# Maleic acid

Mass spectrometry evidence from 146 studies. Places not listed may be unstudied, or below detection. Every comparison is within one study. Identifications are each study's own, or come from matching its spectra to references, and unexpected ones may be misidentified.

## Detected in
- blood plasma (Homo sapiens) [18 studies]
- liver (Mus musculus) [9 studies]
- urine (Homo sapiens) [8 studies]
- infected red blood cells (Plasmodium falciparum with Homo sapiens) [8 studies]
- blood serum (Mus musculus) [6 studies]
- blood serum (Homo sapiens) [5 studies]
- feces (Homo sapiens) [5 studies]
- blood plasma (Mus musculus) [5 studies]
- cecal contents (Mus musculus) [4 studies]
- heart (Mus musculus) [4 studies]
- kidney (Mus musculus) [3 studies]
- feces (Mus musculus) [3 studies]
- bone marrow-derived macrophages (Mus musculus) [3 studies]
- skeletal muscle (Bos taurus) [2 studies]
- U2OS cells (Homo sapiens) [2 studies]
- leaf (Lactuca sativa) [2 studies]
- lung (Mus musculus) [2 studies]
- skeletal muscle (Mus musculus) [2 studies]
- spleen (Mus musculus) [2 studies]
- quadriceps muscle (Mus musculus) [2 studies]
- brain (Mus musculus) [2 studies]
- colon (Mus musculus) [2 studies]
- blood plasma (Rattus norvegicus) [2 studies]
- cultured cells (Saccharomyces cerevisiae) [2 studies]
- edible part (Allium cepa) [1 study]
- shoot (Arabidopsis thaliana) [1 study]
- seedling shoots (Arabidopsis thaliana) [1 study]
- inflorescence (Arabidopsis thaliana) [1 study]
- leaf (Arabidopsis thaliana) [1 study]
- root (Arabidopsis thaliana) [1 study]
- edible part (Beta vulgaris) [1 study]
- leaf (Brassica nigra) [1 study]
- edible part (Capsicum annuum) [1 study]
- edible part (Cicer arietinum) [1 study]
- brain (Danio rerio) [1 study]
- eye (Danio rerio) [1 study]
- fin (Danio rerio) [1 study]
- heart (Danio rerio) [1 study]
- intestine (Danio rerio) [1 study]
- liver (Danio rerio) [1 study]
- muscle (Danio rerio) [1 study]
- blood serum (Danio rerio) [1 study]
- edible part (Daucus carota) [1 study]
- cultured cells (Escherichia coli) [1 study]
- fruit (Fragaria x ananassa) [1 study]
- edible part (Glycine max) [1 study]
- keratinocytes (Homo sapiens) [1 study]
- melanoma cells (Homo sapiens) [1 study]
- BeWo cells (Homo sapiens) [1 study]
- blood serum (Homo sapiens with Plasmodium falciparum) [1 study]
- liver (Homo sapiens) [1 study]
- saliva (Homo sapiens) [1 study]
- xenograft tumor (Homo sapiens with Mus musculus) [1 study]
- BIN-67 cells (Homo sapiens) [1 study]
- amniotic fluid (Homo sapiens) [1 study]
- multiple myeloma cells (Homo sapiens) [1 study]
- colorectal cancer cells (Homo sapiens) [1 study]
- cerebrospinal fluid (Homo sapiens) [1 study]
- glioblastoma cells (Homo sapiens) [1 study]
- Hs 578T cells (Homo sapiens) [1 study]
- HEK293 cells (Homo sapiens) [1 study]
- MIA PaCa-2 cells (Homo sapiens) [1 study]
- HEK293T cells (Homo sapiens) [1 study]
- A-498 cells (Homo sapiens) [1 study]
- UMRC-2 cells (Homo sapiens) [1 study]
- UMRC-6 cells (Homo sapiens) [1 study]
- lymphoblastoid cell lines (Homo sapiens) [1 study]
- iPSC-derived forebrain excitatory neurons (Homo sapiens) [1 study]
- embryo (Hordeum vulgare) [1 study]
- liver (Macaca fascicularis) [1 study]
- hepatic portal vein serum (Macaca fascicularis) [1 study]
- fruit (Malus domestica) [1 study]
- juvenile (Metacarcinus magister) [1 study]
- blood plasma (Mirounga angustirostris) [1 study]
- glioblastoma neurospheres (Mus musculus) [1 study]
- placenta (Mus musculus) [1 study]
- heart left ventricle (Mus musculus) [1 study]
- cecal contents (Mus musculus with Clostridioides difficile) [1 study]
- kidney cortex (Mus musculus) [1 study]
- blood plasma (Mus musculus with Plasmodium chabaudi) [1 study]
- hippocampus (Mus musculus) [1 study]
- hypothalamus (Mus musculus) [1 study]
- medulla (Mus musculus) [1 study]
- midbrain (Mus musculus) [1 study]
- olfactory bulb (Mus musculus) [1 study]
- pons (Mus musculus) [1 study]
- thalamus (Mus musculus) [1 study]
- basal ganglia (Mus musculus) [1 study]
- retina (Mus musculus) [1 study]
- retinal pigment epithelium (Mus musculus) [1 study]
- stress erythroid progenitors (Mus musculus) [1 study]
- cecum (Mus musculus with Escherichia coli) [1 study]
- cecum (Mus musculus) [1 study]
- hematopoietic stem and progenitor cells (Mus musculus) [1 study]
- heart ventricle (Mus musculus) [1 study]
- subcutaneous adipose tissue (Mus musculus) [1 study]
- CD8+ T cells (Mus musculus) [1 study]
- urine (Mus musculus) [1 study]
- dorsal root ganglion (Mus musculus) [1 study]
- cultured kidney cells (Mus musculus) [1 study]
- colon mucosa (Mus musculus) [1 study]
- bladder (Mus musculus) [1 study]
- pancreas (Mus musculus) [1 study]
- thymus (Mus musculus) [1 study]
- tongue (Mus musculus) [1 study]
- microglia (Mus musculus) [1 study]
- feces (Mus musculus with Limosilactobacillus reuteri) [1 study]
- gastrocnemius muscle (Mus musculus) [1 study]
- T cells (Mus musculus) [1 study]
- edible part (Musa acuminata) [1 study]
- edible part (Ocimum basilicum) [1 study]
- leaf (Ocimum basilicum) [1 study]
- edible part (Olea europaea) [1 study]
- whole plant (Oryza sativa) [1 study]
- rumen fluid (Ovis aries) [1 study]
- leaf (Panicum maximum) [1 study]
- infected red blood cells (Plasmodium falciparum) [1 study]
- acorn (Quercus ilex) [1 study]
- leaf (Quercus ilex) [1 study]
- root (Quercus ilex) [1 study]
- brain (Rattus norvegicus) [1 study]
- amniotic fluid (Rattus norvegicus) [1 study]
- right ventricle (Rattus norvegicus) [1 study]
- liver (Rattus norvegicus) [1 study]
- white adipose tissue (Rattus norvegicus) [1 study]
- kidney (Rattus norvegicus) [1 study]
- cerebral cortex (Rattus norvegicus) [1 study]
- adult female worms (Schistosoma mansoni) [1 study]
- edible part (Solanum lycopersicum) [1 study]
- fruit (Solanum lycopersicum) [1 study]
- edible part (Solanum tuberosum) [1 study]
- edible part (Spinacia oleracea) [1 study]
- liver (Sus scrofa) [1 study]
- blood plasma (Tamiasciurus hudsonicus) [1 study]
- seed (Vigna unguiculata) [1 study]
- tadpole (Xenopus tropicalis) [1 study]
- kernel (Zea mays) [1 study]
- shoot (Zea mays) [1 study]
- edible part (Zea mays) [1 study]
- feces (microbial community with Homo sapiens) [1 study]

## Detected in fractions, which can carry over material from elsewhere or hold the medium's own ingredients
- cultured cells, culture medium (Escherichia coli) [1 study]
- cardiac fibroblasts, culture medium (Homo sapiens) [1 study]
- culture medium (Mus musculus) [1 study]
- brain, tissue homogenate supernatant (Mus musculus with Staphylococcus aureus) [1 study]
- galea, tissue homogenate supernatant (Mus musculus with Staphylococcus aureus) [1 study]
- periprosthetic tissue, tissue homogenate supernatant (Mus musculus with Staphylococcus aureus) [1 study]

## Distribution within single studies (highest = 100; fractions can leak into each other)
- Quercus ilex: root 100, leaf 71, acorn 35

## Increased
- cecum content of 12-week-old mice | simplified microbiota colonization vs germ-free | 18× (n=8)
- cecum content of 12-week-old mice | SPF microbiota colonization vs germ-free | 34× (n=7)
- luminal contents of the cecum of C57BL/6 mice | amoxicillin vs vehicle | 3.9× (n=6)
- luminal contents of the colon of C57BL/6 mice | amoxicillin vs vehicle | 1.9× (n=5)
- human HEK293 cells grown in DMEM with 10% dialyzed FBS | 20 mM N-methyl-arginine vs PBS vehicle, in ALDH7A1 knockout cells | 2.1× (n=3)
- MACS-purified trophozoite-stage Plasmodium falciparum-infected red blood cells from culture | RYL-552 (10x IC50, 2.5 h) vs untreated | 3× (n=3)
- MACS-purified trophozoite-stage Plasmodium falciparum 3D7 infected red blood cells | atovaquone (10x IC50, 2.5 h) vs no drug | 1.6× (n=3)
- MACS-purified trophozoite-stage Plasmodium falciparum Dd2 infected red blood cells | atovaquone (10x IC50, 2.5 h) vs no drug | 2.1× (n=3)
- liver of adult male and female C57BL/6J mice | high-fat diet vs normal chow diet | 2.1× (n=39)
- shoots of Arabidopsis thaliana accession Col-0 | nitrogen deficiency vs nitrogen sufficient, both well watered | 4.1× (n=6)
- shoots of Arabidopsis thaliana accession Col-0 | combined drought and nitrogen deficiency vs well watered nitrogen sufficient | 1.8× (n=8)
- shoots of Arabidopsis thaliana accession Bur-0 | nitrogen deficiency vs nitrogen sufficient, both well watered | 1.9× (n=7)

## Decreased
- human BIN-67 ovarian cancer cells | glutamine deprivation (24 h) vs untreated | 2.2× (n=4)
- serum of adult male mice | 24 h fasted vs fed, both saline-treated | 1.8× (n=4)
- serum of adult male C57BL/6J mice | offspring high-fat diet vs control diet, mothers on control diet | 1.8× (n=7)
- cecal content of cefoperazone-treated adult C57BL/6 mice | 30 h after C. difficile challenge vs before challenge | 1.9× (n=7)
- brain cortex of rats | post-stroke depression model vs sham operation | 1.5× (n=6)
- met6 knockout Saccharomyces cerevisiae CEN.PK cells | 4 h methionine removal vs 0 h (methionine-supplemented) | 1.7× (n=3)
- human HEK293T cells | SDHB knockout vs wild type | 1.7× (n=6)
- human HEK293T cells | UQCRC1 knockout vs wild type | 1.7× (n=6)
- magnetically purified Plasmodium falciparum 3D7-infected red blood cells | AZD0156 (10x IC50, 2.5 h) vs no drug | 1.6× (n=3)
- leaves of 4-week-old Brassica nigra plants | methyl jasmonate vs mock-sprayed control | 1.5× (n=10)
- leaves of 4-week-old Brassica nigra plants | Pieris brassicae caterpillar herbivory vs no herbivory | 1.6× (n=10)
- cooked pectoralis profundus muscle of Black Angus cattle | pasture-finished vs grain-finished | 2.7× (n=17)
- CD3/CD28-activated OT-1 T cells from mouse splenocytes | E8I-Cre ATF4 transgene expression vs no-Cre control | 2.7× (n=4)
- human UMRC-6 clear cell renal carcinoma cells expressing CRISPR guides | SLC1A1 knockout vs non-targeting control guide | 2× (n=3)

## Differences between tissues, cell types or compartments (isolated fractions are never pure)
- Mus musculus tissue homogenate supernatant | galea vs brain, day 3 post-infection | 3.8× lower (n=5)
- Quercus ilex | leaf vs acorn | 3× higher (n=3)